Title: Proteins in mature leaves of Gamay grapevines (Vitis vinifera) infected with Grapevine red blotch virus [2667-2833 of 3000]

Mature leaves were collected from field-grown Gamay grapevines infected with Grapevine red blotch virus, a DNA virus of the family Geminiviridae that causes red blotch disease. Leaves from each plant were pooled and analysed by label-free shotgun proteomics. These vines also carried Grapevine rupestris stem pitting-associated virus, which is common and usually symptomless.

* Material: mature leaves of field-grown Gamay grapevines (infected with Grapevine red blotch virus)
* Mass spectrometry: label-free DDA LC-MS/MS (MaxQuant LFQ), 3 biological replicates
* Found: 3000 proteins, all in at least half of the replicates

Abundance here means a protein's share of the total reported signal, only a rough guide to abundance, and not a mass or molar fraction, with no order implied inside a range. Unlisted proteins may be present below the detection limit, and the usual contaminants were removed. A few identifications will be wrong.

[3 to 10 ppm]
{"gene": "VITISV_004873", "protein_id": "A5BR81", "description": "Polyadenylate-binding protein"}
{"gene": "VITISV_005665", "protein_id": "A5BR22", "description": "Protein SRC1"}
{"gene": "VITISV_022591", "protein_id": "F6GTZ7", "description": "FAS1 domain-containing protein"}
{"gene": "VITISV_025150", "protein_id": "A5BK88", "description": "RRM domain-containing protein"}
{"gene": "VITISV_027279", "protein_id": "A5BMV6", "description": "non-specific serine/threonine protein kinase"}
{"gene": "VITISV_030019", "protein_id": "A5BGW5", "description": "Urease accessory protein G"}
{"gene": "VIT_00s1613g00010", "protein_id": "D7TGG9", "description": "Syntaxin-51"}
{"gene": "VIT_01s0026g02650", "protein_id": "F6HPQ0", "description": "K Homology domain-containing protein"}
{"gene": "VIT_01s0137g00220", "protein_id": "D7SMF9", "description": "Membrane insertase YidC/Oxa/ALB C-terminal domain-containing protein"}
{"gene": "VIT_01s0150g00280", "protein_id": "F6HJ76", "description": "Uncharacterized protein"}
{"gene": "VIT_01s0150g00590", "protein_id": "D7TFN0", "description": "Uncharacterized protein"}
{"gene": "VIT_02s0025g04640", "protein_id": "F6HUI9", "description": "MINDY deubiquitinase domain-containing protein"}
{"gene": "VIT_02s0234g00100", "protein_id": "D7T5I6", "description": "Ubiquitin carboxyl-terminal hydrolase"}
{"gene": "VIT_03s0038g02340", "protein_id": "F6I105", "description": "HECT-type E3 ubiquitin transferase"}
{"gene": "VIT_04s0008g03800", "protein_id": "F6H2Y4", "description": "La protein 1"}
{"gene": "VIT_04s0008g07320", "protein_id": "A5AUW4", "description": "protein-serine/threonine phosphatase"}
{"gene": "VIT_04s0079g00230", "protein_id": "F6HFV4", "description": "Sucrose synthase"}
{"gene": "VIT_04s0210g00220", "protein_id": "F6I281", "description": "Ubiquitin-like domain-containing protein"}
{"gene": "VIT_05s0020g00690", "protein_id": "A5BHU7", "description": "Pentatricopeptide repeat-containing protein, chloroplastic"}
{"gene": "VIT_05s0049g01770", "protein_id": "F6H8U4", "description": "Eukaryotic translation initiation factor isoform 4E"}
{"gene": "VIT_05s0049g01840", "protein_id": "D7SZN5", "description": "Pre-mRNA-processing factor 19"}
{"gene": "VIT_05s0062g01160", "protein_id": "F6I4A4", "description": "Pectinesterase"}
{"gene": "VIT_05s0094g01000", "protein_id": "A5BTJ5", "description": "Glycosyltransferase N-terminal domain-containing protein"}
{"gene": "VIT_06s0004g00190", "protein_id": "D7SLN4", "description": "3-methyl-2-oxobutanoate dehydrogenase (2-methylpropanoyl-transferring)"}
{"gene": "VIT_06s0004g03430", "protein_id": "D7SKS6", "description": "Arogenate dehydratase"}
{"gene": "VIT_06s0004g06120", "protein_id": "F6GUU2", "description": "AAA+ ATPase domain-containing protein"}
{"gene": "VIT_06s0004g08210", "protein_id": "F6GU76", "description": "Protein kinase domain-containing protein"}
{"gene": "VIT_06s0009g01020", "protein_id": "F6HA76", "description": "Uncharacterized protein"}
{"gene": "VIT_06s0061g00790", "protein_id": "D7SN98", "description": "Rieske domain-containing protein"}
{"gene": "VIT_07s0005g00010", "protein_id": "D7U252", "description": "glutathione transferase"}
{"gene": "VIT_07s0005g00560", "protein_id": "D7U2A1", "description": "60S ribosomal protein L22-2"}
{"gene": "VIT_08s0007g02620", "protein_id": "D7TH43", "description": "40S ribosomal protein S17"}
{"gene": "VIT_08s0040g02910", "protein_id": "D7TQC4", "description": "Uncharacterized protein"}
{"gene": "VIT_09s0002g06100", "protein_id": "F6HX95", "description": "MPN domain-containing protein"}
{"gene": "VIT_09s0002g08090", "protein_id": "D7TZ94", "description": "Fe2OG dioxygenase domain-containing protein"}
{"gene": "VIT_10s0003g02610", "protein_id": "F6HMG5", "description": "Uncharacterized protein"}
{"gene": "VIT_11s0103g00630", "protein_id": "F6I5N3", "description": "Fiber protein Fb15"}
{"gene": "VIT_12s0059g01240", "protein_id": "F6HIE3", "description": "Protein NRT1/ PTR family 6.4"}
{"gene": "VIT_12s0142g00190", "protein_id": "D7TMN2", "description": "Uncharacterized protein"}
{"gene": "VIT_13s0019g02930", "protein_id": "F6HNP7", "description": "HSP18.1"}
{"gene": "VIT_13s0019g03870", "protein_id": "D7TMD3", "description": "EF-hand domain-containing protein"}
{"gene": "VIT_13s0019g04230", "protein_id": "A5C0H0", "description": "V-type proton ATPase subunit G"}
{"gene": "VIT_13s0019g05290", "protein_id": "D7TM16", "description": "Acyl-CoA-binding domain-containing protein"}
{"gene": "VIT_13s0084g00610", "protein_id": "F6HVC5", "description": "NADH dehydrogenase [ubiquinone] 1 alpha subcomplex subunit 6"}
{"gene": "VIT_13s0084g00620", "protein_id": "A5BKK3", "description": "Peptidyl-prolyl cis-trans isomerase"}
{"gene": "VIT_13s0156g00070", "protein_id": "F6HPS1", "description": "RNA helicase"}
{"gene": "VIT_14s0006g01240", "protein_id": "F6HSK3", "description": "AMP-activated protein kinase glycogen-binding domain-containing protein"}
{"gene": "VIT_14s0030g00430", "protein_id": "D7TUZ6", "description": "Uncharacterized protein"}
{"gene": "VIT_14s0068g00800", "protein_id": "D7SVE8", "description": "t-SNARE coiled-coil homology domain-containing protein"}
{"gene": "VIT_15s0046g00740", "protein_id": "F6I6D0", "description": "Clu domain-containing protein"}
{"gene": "VIT_15s0046g02160", "protein_id": "D7UCE5", "description": "AB hydrolase-1 domain-containing protein"}
{"gene": "VIT_15s0048g01100", "protein_id": "F6I363", "description": "ATPase ASNA1 homolog"}
{"gene": "VIT_16s0022g02340", "protein_id": "D7T1T7", "description": "fructokinase"}
{"gene": "VIT_16s0050g01460", "protein_id": "F6H6A8", "description": "J domain-containing protein"}
{"gene": "VIT_17s0000g00300", "protein_id": "A5BG91", "description": "Signal recognition particle subunit SRP68"}
{"gene": "VIT_17s0000g01790", "protein_id": "F6GST0", "description": "4-coumarate--CoA ligase-like 9"}
{"gene": "VIT_18s0001g10460", "protein_id": "F6H1D2", "description": "Protein DCL-like, chloroplastic"}
{"gene": "VIT_18s0001g13610", "protein_id": "E0CPI5", "description": "1-acylglycerol-3-phosphate O-acyltransferase"}
{"gene": "VIT_19s0085g01090", "protein_id": "D7T103", "description": "Uncharacterized protein"}

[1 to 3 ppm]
{"gene": "PLDalpha3", "protein_id": "F6H325", "name": "Phospholipase D alpha 3"}
{"gene": "PR10.1", "protein_id": "D7SY74", "name": "Bet v I/Major latex protein domain-containing protein"}
{"gene": "VITISV_002047", "protein_id": "A5C2H2", "name": "Ferredoxin"}
{"gene": "VITISV_016593", "protein_id": "A5C0J5", "name": "alpha,alpha-trehalose-phosphate synthase (UDP-forming)"}
{"gene": "VITISV_028784", "protein_id": "A5B8U6", "name": "non-specific serine/threonine protein kinase"}
{"gene": "VITISV_029294", "protein_id": "A5B5J3", "name": "UDP-N-acetylglucosamine--dolichyl-phosphate N-acetylglucosaminephosphotransferase"}
{"gene": "VITISV_029655", "protein_id": "A5BP39", "name": "protein-serine/threonine phosphatase"}
{"gene": "VITISV_029831", "protein_id": "A5BQN4", "name": "Amidase domain-containing protein"}
{"gene": "VITISV_033518", "protein_id": "F6H586", "name": "4-hydroxyphenylpyruvate dioxygenase"}
{"gene": "VITISV_039692", "protein_id": "A5BYX5", "name": "Importin N-terminal domain-containing protein"}
{"gene": "VIT_00s0226g00170", "protein_id": "F6GX53", "name": "Uncharacterized protein"}
{"gene": "VIT_00s0274g00090", "protein_id": "D7UE46", "name": "NAD(P)H dehydrogenase (quinone)"}
{"gene": "VIT_00s0283g00060", "protein_id": "F6HWL4", "name": "Succinate dehydrogenase assembly factor 2, mitochondrial"}
{"gene": "VIT_00s0531g00050", "protein_id": "F6HRX1", "name": "Acetyl-CoA acetyltransferase, cytosolic 2"}
{"gene": "VIT_00s1463g00010", "protein_id": "F6H8E0", "name": "Uncharacterized protein"}
{"gene": "VIT_01s0010g01220", "protein_id": "F6HGH7", "name": "Uncharacterized protein"}
{"gene": "VIT_01s0010g02760", "protein_id": "D7TAQ4", "name": "Urease"}
{"gene": "VIT_01s0011g00230", "protein_id": "F6HEZ6", "name": "Pterin-binding domain-containing protein"}
{"gene": "VIT_01s0011g01160", "protein_id": "D7T9Q7", "name": "Haloacid dehalogenase-like hydrolase domain-containing protein 3"}
{"gene": "VIT_01s0011g01990", "protein_id": "D7T9I4", "name": "Glycine cleavage system H protein"}
{"gene": "VIT_01s0011g06030", "protein_id": "D7T8I4", "name": "CCZ1/INTU/HSP4 first Longin domain-containing protein"}
{"gene": "VIT_01s0011g06300", "protein_id": "D7T8G1", "name": "Annexin"}
{"gene": "VIT_01s0026g01970", "protein_id": "F6HPE0", "name": "RRM domain-containing protein"}
{"gene": "VIT_01s0127g00840", "protein_id": "D7TDE2", "name": "Single-stranded DNA binding protein Ssb-like OB fold domain-containing protein"}
{"gene": "VIT_02s0012g00310", "protein_id": "D7TTJ0", "name": "Lon protease homolog 2, peroxisomal"}
{"gene": "VIT_02s0025g01170", "protein_id": "F6HUS2", "name": "NAB domain-containing protein"}
{"gene": "VIT_02s0025g04350", "protein_id": "D7TW66", "name": "C2 domain-containing protein"}
{"gene": "VIT_02s0033g01150", "protein_id": "D7U3Y5", "name": "Lunapark zinc ribbon domain-containing protein"}
{"gene": "VIT_02s0087g00690", "protein_id": "F6HJ24", "name": "AP-4 complex subunit epsilon"}
{"gene": "VIT_03s0038g02440", "protein_id": "A5C6S4", "name": "HMA domain-containing protein"}
{"gene": "VIT_03s0038g04680", "protein_id": "D7U4J5", "name": "NmrA-like domain-containing protein"}
{"gene": "VIT_03s0088g00630", "protein_id": "F6HBP2", "name": "Uncharacterized protein"}
{"gene": "VIT_04s0008g05000", "protein_id": "D7SUP9", "name": "Cytochrome b-c1 complex subunit 7"}
{"gene": "VIT_04s0008g06490", "protein_id": "D7SV30", "name": "ER membrane protein complex subunit 7 beta-sandwich domain-containing protein"}
{"gene": "VIT_04s0023g00860", "protein_id": "D7SPM2", "name": "Ketoreductase domain-containing protein"}
{"gene": "VIT_05s0020g00970", "protein_id": "F6HE48", "name": "1,4-dihydroxy-2-naphthoyl-CoA thioesterase 1"}
{"gene": "VIT_05s0020g01400", "protein_id": "F6HE67", "name": "C2 domain-containing protein"}
{"gene": "VIT_05s0049g01480", "protein_id": "F6H8J2", "name": "Large ribosomal subunit protein bL28c"}
{"gene": "VIT_05s0077g00910", "protein_id": "A5C838", "name": "Nascent polypeptide-associated complex subunit alpha-like UBA domain-containing protein"}
{"gene": "VIT_05s0094g00150", "protein_id": "D7T2B3", "name": "Membrane-associated 30 kDa protein, chloroplastic"}
{"gene": "VIT_06s0004g01200", "protein_id": "F6GUF1", "name": "1,3-beta-glucan synthase"}
{"gene": "VIT_06s0004g02320", "protein_id": "D7SL31", "name": "PTM/DIR17-like Tudor domain-containing protein"}
{"gene": "VIT_06s0004g02660", "protein_id": "A5BI33", "name": "Exosome complex component RRP41-like"}
{"gene": "VIT_06s0004g03540", "protein_id": "F6GTW7", "name": "Mitogen-activated protein kinase"}
{"gene": "VIT_06s0004g03970", "protein_id": "D7SKM9", "name": "E3 UFM1-protein ligase 1-like"}
{"gene": "VIT_06s0004g05810", "protein_id": "D7SK53", "name": "non-specific serine/threonine protein kinase"}
{"gene": "VIT_06s0080g00310", "protein_id": "F6HHG6", "name": "AB hydrolase-1 domain-containing protein"}
{"gene": "VIT_07s0005g01600", "protein_id": "D7U2J6", "name": "RNA helicase"}
{"gene": "VIT_07s0005g03980", "protein_id": "F6HZN8", "name": "RRM domain-containing protein"}
{"gene": "VIT_07s0104g01380", "protein_id": "D7TP35", "name": "Membrane-anchored ubiquitin-fold protein"}
{"gene": "VIT_07s0104g01410", "protein_id": "F6HQ10", "name": "OTU domain-containing protein"}
{"gene": "VIT_07s0130g00190", "protein_id": "F6HGJ1", "name": "Protein suppressor of gene silencing 3"}
{"gene": "VIT_07s0141g00660", "protein_id": "D7SQL9", "name": "Signal recognition particle 9 kDa protein"}
{"gene": "VIT_08s0007g00460", "protein_id": "D7THN0", "name": "RNB domain-containing protein"}
{"gene": "VIT_08s0007g02900", "protein_id": "D7TJA9", "name": "Peptidyl-prolyl cis-trans isomerase"}
{"gene": "VIT_08s0007g02960", "protein_id": "D7TJA3", "name": "PX domain-containing protein"}
{"gene": "VIT_08s0007g03020", "protein_id": "D7TJ97", "name": "40S ribosomal protein S14"}
{"gene": "VIT_08s0007g05060", "protein_id": "F6HKB3", "name": "ABC transporter B family member 1"}
{"gene": "VIT_08s0007g06400", "protein_id": "F6HLJ6", "name": "C3H1-type domain-containing protein"}
{"gene": "VIT_08s0032g01150", "protein_id": "F6I3K6", "name": "t-SNARE coiled-coil homology domain-containing protein"}
{"gene": "VIT_08s0040g01270", "protein_id": "D7TQR2", "name": "protein-tyrosine-phosphatase"}
{"gene": "VIT_08s0040g01970", "protein_id": "F6HR17", "name": "FAS1 domain-containing protein"}
{"gene": "VIT_08s0056g00690", "protein_id": "F6HMU3", "name": "UBP1-associated protein 2A"}
{"gene": "VIT_08s0058g00410", "protein_id": "D7SQT8", "name": "Ferritin"}
{"gene": "VIT_09s0002g02470", "protein_id": "F6HY34", "name": "Serine/threonine-protein phosphatase 2A 55 kDa regulatory subunit B"}
{"gene": "VIT_09s0018g01400", "protein_id": "F6HBT7", "name": "Ubiquitin receptor RAD23"}
{"gene": "VIT_09s0054g01880", "protein_id": "D7SRR6", "name": "Ubiquitin-like domain-containing protein"}
{"gene": "VIT_09s0070g00370", "protein_id": "F6I3D0", "name": "DUF7906 domain-containing protein"}
{"gene": "VIT_10s0003g00370", "protein_id": "D7TJE7", "name": "GB1/RHD3-type G domain-containing protein"}
{"gene": "VIT_10s0003g01530", "protein_id": "D7TJN8", "name": "Rho termination factor-like N-terminal domain-containing protein"}
{"gene": "VIT_10s0003g02590", "protein_id": "D7TJY4", "name": "SH3 domain-containing protein"}
{"gene": "VIT_11s0016g01380", "protein_id": "D7TCH5", "name": "KH type-2 domain-containing protein"}
{"gene": "VIT_11s0016g02170", "protein_id": "F6HGW0", "name": "Histone-binding protein RBBP4-like N-terminal domain-containing protein"}
{"gene": "VIT_11s0065g00450", "protein_id": "D7T0N7", "name": "Uncharacterized protein"}
{"gene": "VIT_12s0035g01150", "protein_id": "D7TGR5", "name": "Uncharacterized protein"}
{"gene": "VIT_12s0035g01830", "protein_id": "F6HK00", "name": "Survival of motor neuron-related-splicing factor 30"}
{"gene": "VIT_12s0057g01140", "protein_id": "D7TD83", "name": "ABC1 atypical kinase-like domain-containing protein"}
{"gene": "VIT_13s0019g03400", "protein_id": "D7TMG7", "name": "Signal peptidase complex subunit 2"}
{"gene": "VIT_13s0019g05070", "protein_id": "F6HNC1", "name": "Uncharacterized protein"}
{"gene": "VIT_13s0067g02030", "protein_id": "F6HCA0", "name": "Protein kinase domain-containing protein"}
{"gene": "VIT_14s0060g01680", "protein_id": "D7U9Y9", "name": "CTLH domain-containing protein"}
{"gene": "VIT_14s0060g01920", "protein_id": "D7U9X6", "name": "PUA domain-containing protein"}
{"gene": "VIT_14s0066g02390", "protein_id": "F6HV68", "name": "Alpha-mannosidase"}
{"gene": "VIT_14s0068g01940", "protein_id": "A5BCW2", "name": "Protein transport protein Sec61 subunit gamma"}
{"gene": "VIT_14s0083g00960", "protein_id": "F6GVU9", "name": "Auxin transport protein BIG"}
{"gene": "VIT_15s0045g00310", "protein_id": "D7U5N9", "name": "cyclin-dependent kinase"}
{"gene": "VIT_15s0046g03700", "protein_id": "D7UC23", "name": "RmlD-like substrate binding domain-containing protein"}
{"gene": "VIT_15s0048g00220", "protein_id": "D7U7Y2", "name": "MSP domain-containing protein"}
{"gene": "VIT_15s0048g00960", "protein_id": "F6I369", "name": "Transducin beta-like protein 2"}
{"gene": "VIT_15s0048g02770", "protein_id": "F6I2X0", "name": "SS18 N-terminal domain-containing protein"}
{"gene": "VIT_16s0022g00470", "protein_id": "D7T1Z3", "name": "Peroxisomal membrane protein 11-4"}
{"gene": "VIT_16s0039g02200", "protein_id": "F6HEG3", "name": "RING-type E3 ubiquitin transferase"}
{"gene": "VIT_17s0000g00960", "protein_id": "F6GSZ6", "name": "DEK-C domain-containing protein"}
{"gene": "VIT_17s0000g02210", "protein_id": "D7SJC9", "name": "TPR repeat-containing thioredoxin TDX"}
{"gene": "VIT_17s0000g04890", "protein_id": "D7SIN9", "name": "D-aminoacyl-tRNA deacylase"}
{"gene": "VIT_17s0000g08850", "protein_id": "D7SHM9", "name": "CRAL-TRIO domain-containing protein"}
{"gene": "VIT_17s0053g00760", "protein_id": "F6HVU8", "name": "RRM domain-containing protein"}
{"gene": "VIT_18s0001g07810", "protein_id": "F6H151", "name": "HECT-type E3 ubiquitin transferase"}
{"gene": "VIT_18s0001g09670", "protein_id": "F6GZW5", "name": "WPP domain-containing protein"}
{"gene": "VIT_18s0001g12100", "protein_id": "E0CQ12", "name": "J domain-containing protein required for chloroplast accumulation response 1"}
{"gene": "VIT_18s0001g13570", "protein_id": "F6GZQ8", "name": "EF-hand domain-containing protein"}
{"gene": "VIT_18s0072g00080", "protein_id": "D7SRG1", "name": "Sugar phosphate transporter domain-containing protein"}
{"gene": "VIT_18s0072g00310", "protein_id": "D7SRE5", "name": "RRM domain-containing protein"}
{"gene": "VIT_18s0072g00720", "protein_id": "F6GY23", "name": "Exocyst complex component SEC5"}
{"gene": "VIT_19s0015g01790", "protein_id": "F6I4W9", "name": "WPP domain-interacting protein 1"}
{"gene": "VIT_19s0015g01950", "protein_id": "D7UAV8", "name": "COP9 signalosome complex subunit 6"}
{"gene": "VIT_19s0085g00850", "protein_id": "F6H9T8", "name": "ALA-interacting subunit"}
{"gene": "vpp2", "protein_id": "Q84L25", "name": "Vacuolar pyrophosphatase"}